# G-rich RNA sequence binding factor 1 (GRSF1), Sus scrofa

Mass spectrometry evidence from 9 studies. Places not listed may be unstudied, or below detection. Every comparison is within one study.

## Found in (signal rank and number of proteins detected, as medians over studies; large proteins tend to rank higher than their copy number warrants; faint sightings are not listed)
  anterior pituitary cells; rank 650 of 6400 (1 study)
  left ventricle; rank 1400 of 5000 (1 study)
  right ventricle; rank 1900 of 5000 (1 study)
  left atrium; rank 1900 of 5200 (1 study)
  right atrium; rank 2000 of 5200 (1 study)
  skeletal muscle; rank 1600 of 3000 (1 study)
  pancreatic ductal organoids; rank 3000 of 8300 (1 study)
  liver; rank 2800 of 5600 (1 study)
  heart left ventricle; rank 2300 of 3500 (1 study)
  cerebral cortex; rank 2700 of 4600 (1 study)
  caudate nucleus; rank 3000 of 5100 (1 study)
  pancreas; rank 3400 of 6500 (2 studies, 2900 to 4000)